## H2A.Z (Histone H2A) in Mytilus galloprovincialis

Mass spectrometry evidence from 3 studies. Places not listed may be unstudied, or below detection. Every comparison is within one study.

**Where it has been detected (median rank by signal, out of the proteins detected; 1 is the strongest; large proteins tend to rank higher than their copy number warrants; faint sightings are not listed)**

gill: #1200 of 3600 (1 study)
oocytes: #1100 of 2700 (1 study)
hemocytes: #740 of 1100 (1 study)